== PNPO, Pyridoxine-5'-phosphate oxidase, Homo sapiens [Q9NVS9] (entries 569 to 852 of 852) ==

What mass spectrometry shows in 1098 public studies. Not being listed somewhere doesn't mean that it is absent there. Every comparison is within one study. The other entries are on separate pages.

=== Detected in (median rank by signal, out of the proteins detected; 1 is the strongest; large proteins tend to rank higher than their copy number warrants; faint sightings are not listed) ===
- iPSC-derived retinal pigment epithelium [#3500 of 7600 (1 study)]
- OCI-AML3 cells [#2600 of 4300 (3 studies, 1900 to 2600)]
- TEX cells [#3300 of 6800 (1 study)]
- sperm [#2800 of 5000 (3 studies, 1900 to 3500)]
- A549 cells (Homo sapiens with Simian adenovirus Y25 with Severe acute respiratory syndrome coronavirus 2) [#3200 of 6400 (1 study)]
- MDA-MB-415 cells [#2500 of 4000 (1 study)]
- myotubes [#2800 of 4800 (1 study)]
- bronchoalveolar lavage fluid [#2700 of 4600 (1 study)]
- pancreatic duct-like organoids [#2800 of 5000 (2 studies, 2600 to 3100)]
- transplanted colon organoids [#3300 of 6700 (1 study)]
- neurons [#3100 of 5800 (1 study)]
- COR-L24 cells [#3800 of 8500 (1 study)]
- HFFF2 cells (Homo sapiens with Human betaherpesvirus 5) [#3400 of 6800 (1 study)]
- HFFF-TERT fibroblasts (Homo sapiens with Human betaherpesvirus 5) [#3400 of 7000 (2 studies, 2800 to 4000)]
- thoracic aorta [#3400 of 6800 (1 study)]
- BT-549 cells [#3400 of 7000 (3 studies, 2100 to 3900)]
- CCRF-CEM cells [#2500 of 3600 (1 study)]
- blood neutrophils [#2800 of 4500 (3 studies, 1700 to 3100)]
- AGS cells [#3000 of 5300 (3 studies, 2700 to 3600)]
- KGN cells [#2600 of 4100 (3 studies, 2200 to 2700)]
- bile duct [#2800 of 4600 (1 study)]
- MRC-5 cells [#3200 of 5900 (1 study)]
- MIA PaCa-2 cells [#3300 of 6100 (7 studies, 2400 to 4800)]
- CD4+ T cells [#3700 of 7700 (2 studies)]
- 451Lu cells [#2700 of 4000 (1 study)]
- DAOY cells [#3600 of 7000 (1 study)]
- cardiac organoids [#3400 of 6600 (1 study)]
- MCF7 and T47D cells [#3700 of 7400 (1 study)]
- peripheral blood mononuclear cells [#3400 of 6300 (3 studies, 1700 to 4100)]
- Ewing sarcoma cells [#3700 of 7300 (1 study)]
- MRC-5 cells (Homo sapiens with Simian adenovirus Y25 with Severe acute respiratory syndrome coronavirus 2) [#3300 of 5900 (1 study)]
- Burkitt lymphoma tumor [#3000 of 4900 (1 study)]
- telencephalic organoids [#3300 of 5900 (1 study)]
- HFF-1 cells (Homo sapiens with Human betaherpesvirus 5) [#3100 of 5100 (1 study)]
- iPSC-derived midbrain progenitor cells [#3600 of 6700 (1 study)]
- peripheral blood leukemia cells [#3300 of 5600 (3 studies, 2900 to 3600)]
- synovial membrane [#3700 of 7000 (1 study)]
- T-ALL cells [#3900 of 7500 (1 study)]
- SNU-C5 cells (Homo sapiens with Escherichia coli) [#4300 of 9100 (1 study)]
- neural progenitor cells [#3400 of 5700 (1 study)]
- HUVEC-CS cells [#3500 of 5900 (1 study)]
- NALM-6 cells [#4100 of 8100 (1 study)]
- osteoblasts [#3800 of 7100 (1 study)]
- cervical squamous cell carcinoma cells [#3600 of 6300 (1 study)]
- SCC13 cells [#3000 of 4400 (1 study)]
- embryoid bodies [#4500 of 9500 (1 study)]
- temporal cortex [#3400 of 5300 (1 study)]
- osteosarcoma cells [#3900 of 7100 (1 study)]
- double-positive cells [#3500 of 5800 (1 study)]
- pleura [#3500 of 5500 (1 study)]
- NCI-H929 cells [#4300 of 8500 (1 study)]
- embryonic stem cells [#4200 of 8100 (2 studies, 2200 to 6100)]
- NT2-D1 cells [#3200 of 4800 (1 study)]
- iPSC-derived astrocytes [#3900 of 6900 (3 studies, 1400 to 4300)]
- HaCaT cells (Homo sapiens with Human alphaherpesvirus 1) [#3600 of 5800 (1 study)]
- SNU-C5 cells [#4200 of 8000 (1 study)]
- ovarian clear cell carcinoma cells [#3700 of 6100 (1 study)]
- head and neck squamous cell carcinoma tumor [#4500 of 9200 (1 study)]
- THP-1 macrophages (Homo sapiens with Vaccinia virus) [#4000 of 7200 (1 study)]
- JJN-3 cells [#4400 of 8400 (1 study)]
- Ewing sarcoma xenograft tumors (Homo sapiens with Mus musculus) [#3600 of 5600 (1 study)]
- Panc-1 cells [#4100 of 7100 (4 studies, 3300 to 4300)]
- PEO1 cells [#3800 of 6300 (1 study)]
- pericytes (Homo sapiens with Severe acute respiratory syndrome coronavirus 2) [#3900 of 6500 (1 study)]
- SCaBER cells [#3600 of 5400 (1 study)]
- MOLT-4 cells [#3800 of 6100 (1 study)]
- CD4+CCR6+ T cells [#3400 of 5000 (1 study)]
- pericytes (Homo sapiens with Human immunodeficiency virus 1 with Severe acute respiratory syndrome coronavirus 2) [#3900 of 6500 (1 study)]
- N/TERT-1 keratinocytes [#4100 of 6900 (1 study)]
- Merkel cell carcinoma xenograft tumor (Homo sapiens with Mus musculus) [#5100 of 11000 (1 study)]
- iPSC-derived cardiac cells [#4100 of 6800 (1 study)]
- KBM-7 cells [#4400 of 7500 (1 study)]
- tumor [#4000 of 6200 (1 study)]
- lentoid bodies [#4700 of 8700 (1 study)]
- IMR-90 cells [#4400 of 7500 (1 study)]
- A549-hACE2 cells (Homo sapiens with Severe acute respiratory syndrome coronavirus 2) [#4200 of 6700 (1 study)]
- pericytes [#4100 of 6500 (1 study)]
- OV231 cells [#4300 of 7200 (1 study)]
- A549-hACE2 cells [#4200 of 6700 (1 study)]
- K029A cells [#4200 of 6600 (1 study)]
- iPSC-derived myoblasts [#4000 of 5700 (1 study)]
- foreskin fibroblasts [#4100 of 6000 (2 studies, 2100 to 6100)]
- OCI-Ly1 cells [#4700 of 7900 (1 study)]
- DKFZ-BT66 cells [#4000 of 5700 (1 study)]
- iPSC-derived cardiomyocytes [#4300 of 6500 (3 studies, 2400 to 6100)]
- induced pluripotent stem cells [#4800 of 8000 (9 studies, middle half 4400 to 5300)]
- fibroblasts (Homo sapiens with Human betaherpesvirus 5) [#4400 of 6900 (1 study)]
- NCI-H660 cells [#5400 of 9500 (1 study)]
- fibroblasts (Homo sapiens with Murine respirovirus) [#4700 of 7300 (1 study)]
- NCI-H1568 cells [#4800 of 7200 (1 study)]
- Flp-In T-REx 293 cells [#5200 of 8300 (1 study)]
- cultured breast cell line [#4800 of 6900 (1 study)]
- iPSC-derived neural cells [#5500 of 8300 (1 study)]
- D283 Med cells [#6200 of 9600 (1 study)]

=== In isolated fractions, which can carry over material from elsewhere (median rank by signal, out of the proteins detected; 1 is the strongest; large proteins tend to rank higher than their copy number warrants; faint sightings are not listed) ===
- liver, mitochondria [#150 of 520 (1 study)]
- blood, depleted of abundant proteins [#220 of 1100 (1 study)]
- LS1034 cells, culture medium [#540 of 5700 (1 study)]
- SW480 cells, culture medium [#540 of 5100 (1 study)]
- retina, lysis buffer extract [#550 of 4400 (1 study)]
- primary hepatocytes, culture medium [#250 of 870 (1 study)]
- brain, total lysate [#290 of 1100 (1 study)]
- liver, RIPA-soluble fraction [#430 of 2200 (1 study)]
- Brodmann area 39 cortex, sarkosyl-insoluble fraction [#320 of 1200 (1 study)]
- HCT116 cells, cytoplasm [#500 of 2700 (1 study)]
- angular gyrus, sarkosyl-insoluble fraction [#680 of 4000 (1 study)]
- pancreatic ductal adenocarcinoma cells, secretome [#630 of 3100 (1 study)]
- seminal plasma, extracellular vesicles [#560 of 2200 (1 study)]
- stomach, ultrafiltrate below 10 kDa [#490 of 1700 (1 study)]
- hippocampus, lysis buffer extract [#800 of 4300 (1 study)]
- MDA-MB-231 cells, cytosol [#860 of 4200 (1 study)]
- glioblastoma cells, culture medium [#640 of 2300 (1 study)]
- HEK293F cells, cytosol [#740 of 2900 (1 study)]
- fibroblasts, cytosol (Homo sapiens with Murine respirovirus) [#1100 of 5900 (1 study)]
- MEG-01 cells, secretome [#700 of 2300 (1 study)]
- HEK293F cells, cytoplasm [#1200 of 5700 (1 study)]
- liver, low-speed pellet [#940 of 3600 (1 study)]
- fibroblasts, cytosol [#1300 of 6100 (1 study)]
- retina, RIPA buffer extract [#1200 of 4600 (1 study)]
- hippocampus, RIPA buffer extract [#1200 of 4200 (1 study)]
- spinal cord, synaptoneurosomes [#1600 of 5500 (1 study)]
- engineered vascular tissue, soluble extract [#2400 of 8100 (1 study)]

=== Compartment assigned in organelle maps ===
- cytosol [U2OS cells, SGBS adipocytes, SGBS preadipocytes, iNeurons, CFBE41o- cells, A549 cells]

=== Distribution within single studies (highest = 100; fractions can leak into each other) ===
- haematopoietic and lymphoid cancer cell lines 100, biliary tract cancer cell lines 93, large intestine cancer cell lines 72, prostate cancer cell lines 65, down to bone cancer cell lines 26
- HCC1419 cells 100, HCC1143 cells 53, MCF7 cells 43, T47D cells 36, down to CAL-51 cells 27
- hepatocytes 100, liver sinusoidal endothelial cells 8, hepatic stellate cells 7, Kupffer cells 4
- Mono-Mac-6 cells 100, Kasumi-1 cells 91, MM6 cells 85, SET-2 cells 84, down to OCI-AML3 cells 30
- SH-4 cells 100, SK-MEL-1 cells 68, G-361 cells 59, A375 cells 54, down to RPMI-7951 cells 28
- KYSE-270 cells 100, TT cells 87, SU.86.86 cells 45, COR-L24 cells 42
- NUGC cells 100, MKN cells 19, HFE cells 5
- HUVEC 100, iPSC-derived endothelial cells 14, induced pluripotent stem cells 5
- adipocytes 100, white adipose tissue 62, stromal vascular fraction 49
- HepG2 cells 100, SNU-182 cells 57, Hep3B cells 55, HuH-1 cells 55, down to Huh7 cells 20
- MCF7 cells 100, A431 cells 72, Jurkat cells 44, LPS141 cells 39, down to BLM cells 15
- AsPC-1 cells 100, Panc 10.05 cells 81, MIA PaCa-2 cells 80, SW1990 cells 73, down to PANC-1 cells 28
- LNCaP cells 100, HepG2 cells 91, U2OS cells 42, RKO cells 38, down to K562 cells 19
- HepG2 cells 100, SNU-182 cells 57, HuH-1 cells 56, Hep3B cells 55, down to PH5CH-LTm cells 15
- NCI-H1975 cells culture medium 100, NCI-H1437 cells culture medium 76, NCI-H23 cells culture medium 43
- JHOC-5 cells 100, CaOV3 cells 100, OVSAHO cells 95, KURAMOCHI cells 94, down to A2780 cells 39
- reticulocytes 100, bone marrow reticulocytes 41
- fractions of MDA-MB-231 cells: motile vesicles 100, large extracellular vesicles 69, blebbisomes 68, small extracellular vesicles 25

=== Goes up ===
- human A375 melanoma cells | gemcitabine (20 nM, 24 h) vs untreated | 1.5-fold (n=3)
- human A549 lung carcinoma cells (lysate) | actinomycin D + nutlin-3a vs untreated | 2.1-fold (n=3)
- human A549 lung adenocarcinoma cells | bleomycin (60 ug/mL, 72 h) vs DMSO control | 2-fold (n=5)
- human ASC/TERT1 adipose-derived mesenchymal stem cells carrying an empty vector | osteogenic induction for 14 days vs growth medium (day 0), mock control cells | 2-fold (n=3)
- human ASC/TERT1 adipose-derived mesenchymal stem cells carrying a control shRNA vector | osteogenic induction for 14 days vs growth medium (day 0), control shRNA cells | 1.6-fold (n=3)
- primary B cells isolated from human peripheral blood and cultured | EBV infection (7 days) vs uninfected | 1.4-fold (n=3)
- human Calu-3 cells | SARS-CoV-2 infection (24 h) vs mock | 1.4-fold (n=3)
- primary chronic lymphocytic leukemia B cells from peripheral blood of patients, cultured ex vivo | 48 h after BCR stimulation vs before stimulation | 1.5-fold (n=6)
- 10-week cortical organoids differentiated from human induced pluripotent stem cells vs human induced pluripotent stem cells (UCLiOO017-A-1 line) | cortical organoids (IDMA medium) vs undifferentiated iPSCs | 6.4-fold (n=3)
- 10-week cortical organoids differentiated from human induced pluripotent stem cells vs human induced pluripotent stem cells (UCLiOO017-A-1 line) | cortical organoids (BrainPhys medium) vs undifferentiated iPSCs | 6.4-fold (n=3)
- cultured human cells (FamC set) | Torin vs DMSO | 1.4-fold (n=4)
- human neocortex-derived neuroepithelial stem cell cultures | 60 days of differentiation vs undifferentiated stem cells | 5.3-fold (n=3)
- human neocortex-derived neuroepithelial stem cell cultures | 90 days of differentiation vs undifferentiated stem cells | 11-fold (n=3)
- human neocortex-derived neuroepithelial stem cell cultures | 120 days of differentiation vs undifferentiated stem cells | 4.9-fold (n=2)
- human DLD-1 colorectal cancer cells | miR-497-5p mimic vs negative control mimic | 1.6-fold (n=3)
- human H9 embryonic stem cells grown on Matrigel after passage on mouse feeder fibroblasts | DAP5 shRNA knockdown vs non-targeting shRNA | 2.1-fold (n=4)
- frontal cortex tissue homogenates from human donors | Alzheimer's disease (Braak 4-6) vs non-demented controls (Braak 0-3) | 1.7-fold (n=30)
- patient-derived GNS166 glioma stem cells cultured as adherent neural stem cell cultures | 5 µM FRB44 vs untreated | 1.5-fold (n=4)
- human H1688 small cell lung cancer cells stably expressing ZsGreen | ADAM12S overexpression vs ZsGreen control | 1.9-fold (n=3)
- human H1944 lung adenocarcinoma cells grown after hormone deprivation | hydrocortisone (2.75 µM, 48 h) vs vehicle | 2.1-fold (n=3)
- urea-soluble insoluble fraction of human HEK293 cells transfected with huntingtin exon 1 constructs | Httex1 72Q vs Httex1 16Q | 3.3-fold (n=3)
- human HT-1080 cells | PSTK knockout vs wild type, both treated with BSO | 1.6-fold (n=5)
- human hTERT RPE-1 retinal pigment epithelial cells | ionizing radiation-induced senescence vs proliferating cells | 2-fold (n=4)
- proliferative early-passage human IMR90 lung fibroblasts | Inflachromene (5 days) vs untreated | 2.3-fold (n=3)
- human IMR90 lung fibroblasts | replicative senescence vs proliferative cells | 1.7-fold (n=4)
- human hiPSC-derived Ngn2-induced neurons vs human hiPSCs | Ngn2-induced neurons (18 days) vs hiPSCs | 1.6-fold (n=2)
- H9 human embryonic stem cells differentiating into induced neurons by NGN2 induction | day 1 vs day 0 of neuronal differentiation | 2.5-fold (n=2)
- H9 human embryonic stem cells differentiating into induced neurons by NGN2 induction | day 2 vs day 0 of neuronal differentiation | 2.2-fold (n=2)
- H9 human embryonic stem cells differentiating into induced neurons by NGN2 induction | day 4 vs day 0 of neuronal differentiation | 2.6-fold (n=2)
- H9 human embryonic stem cells differentiating into induced neurons by NGN2 induction | day 6 vs day 0 of neuronal differentiation | 2.7-fold (n=2)
- H9 human embryonic stem cells differentiating into induced neurons by NGN2 induction | day 12 vs day 0 of neuronal differentiation | 3.6-fold (n=2)
- human iPSC-derived cells carrying doxycycline-inducible NGN2, cultured feeder-free | day 7 of neuronal induction vs undifferentiated iPSCs | 3-fold (n=3)
- human iPSC-derived cells carrying doxycycline-inducible NGN2, cultured feeder-free | day 14 of neuronal induction vs undifferentiated iPSCs | 3.2-fold (n=3)
- laser-microdissected inner epidermis (excluding stratum corneum) of human skin biopsies | lesional psoriasis skin vs healthy control skin | 1.8-fold (n=8)
- human iPSC-derived cardiomyocytes | day 60 vs day 5 of maturation, wild type | 3.7-fold (n=3)
- human induced pluripotent stem cells differentiated into keratinocytes in culture | day 17 of differentiation vs day 0 | 1.9-fold (n=5)
- human KOLF2.1J iPSCs differentiated into neurons in culture | day 10 of neuronal differentiation vs undifferentiated iPSCs | 2.4-fold (n=5)
- human KOLF2.1J iPSCs differentiated into neurons in culture | day 14 of neuronal differentiation vs undifferentiated iPSCs | 3-fold (n=5)
- human KOLF2.1J iPSCs differentiated into neurons in culture | day 21 of neuronal differentiation vs undifferentiated iPSCs | 3.5-fold (n=5)
- human KOLF2.1J iPSCs differentiated into neurons in culture | day 28 of neuronal differentiation vs undifferentiated iPSCs | 2.8-fold (n=5)
- fresh-frozen tumour tissue from patients with liver or bile duct cancers | hepatocellular carcinoma vs intrahepatic cholangiocarcinoma on normal liver | 3.6-fold (n=6)
- human LNCaP prostate cancer cells vs human RWPE-1 benign prostate epithelial cells | LNCaP prostate cancer cells vs benign RWPE-1 cells, both in MEM | 2.4-fold (n=3)
- surgically resected lung tissue from lung adenocarcinoma patients | lung adenocarcinoma vs matched adjacent normal lung | 5.6-fold (n=22)
- monocyte-derived myeloid cells from healthy human blood donors vs monocytes from healthy human blood donors | M1 macrophages vs monocytes | 2.3-fold (n=3)
- monocyte-derived myeloid cells from healthy human blood donors vs monocytes from healthy human blood donors | M2 macrophages vs monocytes | 2.1-fold (n=3)
- human MDA-MB-231 breast cancer cells | palbociclib (7 days) vs DMSO, in serum-containing medium | 1.4-fold (n=2)
- human MDA-MB-231 breast cancer cells | palbociclib (7 days) vs DMSO, serum-free medium for the last 24 h | 1.5-fold (n=3)
- human MDA-MB-231 triple-negative breast cancer cells | radioresistant vs parental (radiosensitive) | 1.6-fold (n=3)
- human MO3.13 oligodendroglial cell line | PMA vs untreated | 1.7-fold (n=3)
- human PANC-1 pancreatic cancer cells | RMC-7977 (168 h) vs DMSO | 1.7-fold (n=3)
- pancreatic cells differentiated in vitro from human embryonic stem cell line HUES8 | day 59 duct-like organoids vs day 13 pancreatic progenitors | 2.2-fold (n=3)
- human ReNcell neural stem cells differentiated into neurons | day 8 vs day 0 of neuronal induction, 2D culture | 2.3-fold (n=2)
- human ReNcell neural stem cells differentiated into neurons | day 18 vs day 0 of neuronal induction, 2D culture | 3-fold (n=2)
- human ReNcell neural stem cells differentiated into neurons | day 3 vs day 0 of neuronal induction, 3D culture | 1.3-fold (n=2)
- human ReNcell neural stem cells differentiated into neurons | day 8 vs day 0 of neuronal induction, 3D culture | 1.4-fold (n=2)
- human ReNcell neural stem cells differentiated into neurons | day 18 vs day 0 of neuronal induction, 3D culture | 1.7-fold (n=2)
- human RPE1 cells arrested in G1 with palbociclib | palbociclib alone (enlarged) vs palbociclib plus Torin1 for 6 days | 1.4-fold (n=3)
- human RPE1 cells arrested in G1 with palbociclib | enlarged cells vs contact-inhibited cells, both in palbociclib for 6 days | 1.4-fold (n=3)
- in vitro differentiated human SGBS adipocytes | rosiglitazone vs DMSO (8 days) | 1.5-fold (n=3)
- in vitro differentiated human SGBS adipocytes | 10 µM TBBPS vs DMSO (8 days) | 1.6-fold (n=4)
- in vitro differentiated human SGBS adipocytes | 10 µM TCBPS vs DMSO (8 days) | 1.8-fold (n=4)
- human SH-SY5Y neuroblastoma cells | differentiation for 10 days vs undifferentiated, wild type | 2.3-fold (n=3)
- human SUM159 breast cancer cells | MZ1-resistant vs parental | 1.5-fold (n=4)
- post-mortem middle temporal lobe grey matter from human donors | early-onset Alzheimer's disease vs age-matched cognitively unimpaired younger controls | 3.8-fold (n=11)
- post-mortem middle temporal lobe grey matter from human donors | late-onset Alzheimer's disease vs age-matched cognitively unimpaired older controls | 1.9-fold (n=31)
- culture supernatant of human THP-1 cells | TNF plus cycloheximide (24 h) vs before treatment | 1.9-fold (n=4)
- PMA-differentiated human THP-1 macrophages vs human THP-1 cells | PMA-differentiated M0 macrophages vs undifferentiated THP-1 monocytes | 4.3-fold (n=3)
- human U251 glioblastoma cells under continuous temozolomide treatment | temozolomide for 6 days vs untreated | 2.1-fold (n=5)
- human U251 glioblastoma cells under continuous temozolomide treatment | temozolomide for 10 days vs untreated | 1.9-fold (n=5)
- human U251 glioblastoma cells under continuous temozolomide treatment | temozolomide for 13 days vs untreated | 1.5-fold (n=5)
- human WERI-RB1 retinoblastoma cells | etoposide-resistant WERI-ETOR vs parental WERI-RB1 | 2.1-fold (n=5)

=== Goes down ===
- human A375 melanoma cells | riboflavin-deficient vs 1 µM riboflavin medium, 96 h | 4.5-fold (n=5)
- human A375 melanoma cells | riboflavin-deficient vs 1 µM riboflavin medium, 144 h | 9.4-fold (n=5)
- human acute myeloid leukaemia cells | TGS1 knockdown vs control shRNA | 1.8-fold (n=3)
- ascending colon biopsies from pediatric patients | ulcerative colitis affected area vs control | 1.8-fold (n=30)
- human bone marrow reticulocytes vs human circulating reticulocytes isolated from peripheral blood | bone marrow (immature) reticulocytes vs circulating reticulocytes | 2.5-fold (n=4)
- human BT-549 breast cancer cells vs human MCF-10A breast epithelial cells | BT-549 triple-negative breast cancer cells vs non-tumorigenic MCF-10A cells | 4-fold (n=9)
- human C3A hepatocellular carcinoma cells | 3D culture vs 2D culture | 1.6-fold (n=3)
- microdissected parenchymal regions of pancreas from pancreatic ductal adenocarcinoma patients | neoplastic parenchyma vs histologically healthy acinar parenchyma | 1.7-fold (n=9)
- culture medium of human HaCaT keratinocytes | V8 protease (24 h) vs vehicle control | 2.6-fold (n=5)
- human HCT-116 colon cancer cells | CB039 (24 h) vs DMSO | 1.5-fold (n=4)
- human HEK293T cells | chronic heat stress 39 °C for 1 day vs 37 °C, wild type | 1.6-fold (n=3)
- human HEK293T cells | MG132 vs DMSO in cysteine-free medium | 1.5-fold (n=4)
- human HT-1080 fibrosarcoma cells | miR-940 overexpression vs control pre-miR transfection | 4.1-fold (n=4)
- human induced pluripotent stem cells 201B7 vs human dermal fibroblasts HDF1388 in culture | iPSC 201B7 vs parental dermal fibroblasts | 2.2-fold (n=3)
- human NGN3-inducible iPSC-derived neurons (NGN3m line) differentiated in culture | day 5 vs day 0 of doxycycline-induced NGN3 differentiation | 1.6-fold (n=3)
- human NGN3-inducible iPSC-derived neurons (NGN3m line) differentiated in culture | day 5 vs day 3 of doxycycline-induced NGN3 differentiation | 2.6-fold (n=3)
- human Ff-I01 iPSCs differentiated into hepatocyte-like cells in 2D culture | day 7 of differentiation vs day 0 iPSCs | 1.8-fold (n=3)
- human Ff-I01 iPSCs differentiated into hepatocyte-like cells in 2D culture | day 9 of differentiation vs day 0 iPSCs | 1.8-fold (n=3)
- human Ff-I01 iPSCs differentiated into hepatocyte-like cells in 2D culture | day 11 of differentiation vs day 0 iPSCs | 2-fold (n=3)
- human Ff-I01 iPSCs differentiated into hepatocyte-like cells in 2D culture | day 13 of differentiation vs day 0 iPSCs | 1.8-fold (n=3)
- adjacent non-tumour kidney tissue from patients with chromophobe renal cell carcinoma | chromophobe renal cell carcinoma tumour vs adjacent healthy kidney tissue | 2.3-fold (n=10)
- liver tissue from patients with hepatocellular carcinoma | hepatocellular carcinoma tumor vs adjacent non-tumor tissue | 2.6-fold (n=124)
- liver tissue of hepatocellular carcinoma patients | hepatocellular carcinoma tumor vs matched adjacent non-tumor tissue | 2.3-fold (n=8)
- formalin-fixed paraffin-embedded liver tissue from patients with hepatocellular carcinoma | lymphocyte-rich hepatocellular carcinoma vs adjacent normal tissue | 2.6-fold (n=13)
- RIPA-soluble protein fraction of human liver tissue | severe alcohol-related hepatitis vs healthy liver | 1.6-fold (n=11)
- RIPA-insoluble protein fraction of human liver tissue | severe alcohol-related hepatitis vs healthy liver | 2.4-fold (n=11)
- human MCF-7 breast cancer cells | Melbourne Medium vs conventional DMEM, both in 2D culture | 6.2-fold (n=4)
- human MDA-MB-231 breast cancer cells | Melbourne Medium vs conventional DMEM, both in 2D culture | 2.2-fold (n=4)
- chromatin-enriched fraction of human H9 naive pluripotent stem cells | DNMT3L knockout vs wild type | 2.2-fold (n=3)
- formalin-fixed paraffin-embedded pancreas tissue from people | pancreatoblastoma vs normal | 1.8-fold (n=9)
- formalin-fixed paraffin-embedded pancreas tissue from people | pancreatic ductal adenocarcinoma vs normal | 1.6-fold (n=9)
- human PC-3 prostate cancer cells | long-term zinc treatment vs untreated | 1.5-fold (n=3)
- laser-microdissected cells from formalin-fixed prostate tissue of a patient with signet ring cell carcinoma | signet ring carcinoma cells vs non-cancerous epithelial cells | 2.8-fold (n=3)
- human PSN1 pancreatic cancer cells | JNJ-64619178 plus indisulam (96 h) vs DMSO | 1.6-fold (n=8)
- human SH-SY5Y neuroblastoma cells | differentiated vs undifferentiated, wild type | 1.7-fold (n=3)
- human SKOV3-IP1 ovarian cancer cells | 500 nM decitabine vs untreated | 2.6-fold (n=3)
- patient-derived SU-DIPGXIII diffuse midline glioma cells | FB23-2 (8 µM, 24 h) vs DMSO | quantified only in DMSO control (n=3)

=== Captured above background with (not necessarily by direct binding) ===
- streptavidin pull-downs of biotin-labelled proteins from human HEK293 cells expressing mitochondrial matrix-targeted APEX2 | MTS-APEX2 labelling pull-down vs negative control | quantified only in MTS-APEX2 (n=3)
- streptavidin pull-downs of biotinylated proteins from human HEK293T cells | APEX2-HspB2 with equimolar HspB3 vs APEX2-NLS control | 2.8-fold (n=2)
- anti-GFP pull-downs from human U2OS cells | GFP-VPS4a pull-down vs GFP control pull-down | quantified only in VPS4a bait (n=3)
- surface-biotinylated proteins from human U-87 MG glioblastoma cells | biotin-labelled surface pull-down vs no-biotin control | quantified only in U87 biotin (n=3)

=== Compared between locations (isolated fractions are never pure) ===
- Homo sapiens | primary adipocytes vs stromal vascular fraction | 2-fold higher (n=7)
- extracellular vesicles isolated by density gradient from postmortem brain tissue of individuals with Alzheimer's disease | density fraction 4 (endo-lysosomal-enriched EVs) vs fraction 1 (plasma membrane-enriched EVs) | 2.1-fold lower (n=8)
- extracellular vesicles isolated by density gradient from postmortem brain tissue of individuals with Alzheimer's disease | density fraction 7 (mitochondria-enriched EVs) vs fraction 4 (endo-lysosomal-enriched EVs) | 2.1-fold lower (n=8)
- extracellular vesicles isolated by density gradient from postmortem brain tissue of individuals with Alzheimer's disease | density fraction 8 vs fraction 1 | 9.8-fold lower (n=5)
- Homo sapiens CD4+ T cells | nucleus vs cytosol, resting cells | 3.2-fold lower (n=3)
- Homo sapiens CD4+ T cells | membrane/organelle fraction vs cytosol, resting cells | 2-fold lower (n=3)
- cortical brain tissue of healthy adult humans | isolated cerebral vessels vs bulk cortical tissue | 8.4-fold lower (n=4)
- conditioned medium of human DiFi colorectal cancer cells | supermeres vs extracellular vesicle pellet, 2D culture | quantified only in Supermere 2D (n=3)
- conditioned medium of human DiFi colorectal cancer cells | supermeres vs extracellular vesicle pellet, 3D culture | quantified only in Supermere 3D (n=3)
- Homo sapiens HEK293F cells | nuclear fraction vs cytoplasmic fraction | 3.3-fold lower (n=4)
- Homo sapiens | hepatic stellate cells vs hepatocytes | 14-fold lower (n=3)
- Homo sapiens | HepG2 cells vs PH5CH hepatocytes | 4-fold higher (n=3)
- Homo sapiens | HUVECs vs iPSCs | 13-fold higher (n=3)
- Homo sapiens | hiPS cells vs HEK293 cells, both carrying inducible KRAB-dCas9 | 14-fold lower (n=3)
- sorted cells of the IDH1-mutant astrocytoma-derived line LGG275 after growth factor withdrawal | CD44-negative GLAST-negative oligodendrocyte-like cells vs CD44-positive GLAST-positive astrocyte-like cells | 2-fold lower (n=3)
- Homo sapiens | liver sinusoidal endothelial cells vs hepatocytes | 12-fold lower (n=3)
- extracellular vesicles from human MDA-MB-231 breast cancer cells | MoVes vs small EVs | 3.8-fold higher (n=3)
- Homo sapiens | PC3 vs 22RV1 cells, both vehicle controls in full medium | 2.1-fold lower (n=2)
- human SW480 colorectal cancer cells | small membrane-bound remnants vs cell lysate | quantified only in SW480 lysate (n=3)
- Homo sapiens | fibroblast-like synoviocytes vs mesenchymal stromal cells | 1.8-fold higher (n=5)

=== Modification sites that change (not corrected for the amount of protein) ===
- K100 acetylation (Q9NVS9): human HAP1 cells | HDAC3 knockout with catalytically inactive HDAC3 vs wild type | 1.8-fold lower (n=3)
- S165 phosphorylation (Q9NVS9): human ML-1 cells | 10% serum (10 min) vs untreated | 3.1-fold lower (n=4)
- S241 phosphorylation (Q9NVS9): human cardiac myocytes (HCM) in culture | 10% serum (10 min) vs untreated | 1.5-fold higher (n=4)
- S241 phosphorylation (Q9NVS9): human MCF7 breast cancer cells | long-term estrogen-deprived (LTED) vs parental, both serum-starved and unstimulated | 9.2-fold higher (n=3)
- S241 phosphorylation (Q9NVS9): human OE19 oesophageal adenocarcinoma cells | lapatinib (24 h) vs DMSO | 4.7-fold lower (n=3)
- S241 phosphorylation (Q9NVS9): differentiated human SGBS adipocytes at day 12 | 2 µM rosiglitazone vs solvent control | 1.9-fold higher (n=4)
- S241 phosphorylation (Q9NVS9): differentiated human SGBS adipocytes at day 12 vs human SGBS preadipocytes | differentiated adipocytes (solvent) vs preadipocytes | 4.6-fold lower (n=4)
- S241 phosphorylation (Q9NVS9): human skin-derived mast cells cultured from skin | SCF (8 min) vs untreated | 2-fold higher (n=3)
- S241 phosphorylation (Q9NVS9): human skin-derived mast cells cultured from skin | SCF (30 min) vs untreated | 4.1-fold higher (n=3)
- S241 phosphorylation (Q9NVS9): human skin-derived mast cells cultured from foreskin tissue | SCF (8 min) vs untreated | 2-fold higher (n=3)
- S241 phosphorylation (Q9NVS9): human skin-derived mast cells cultured from foreskin tissue | SCF (30 min) vs untreated | 4.1-fold higher (n=3)
- S241 phosphorylation (Q9NVS9): human SW-480 colorectal adenocarcinoma cells | LB-100 (4 µM, 12 h) vs untreated | 1.9-fold higher (n=4)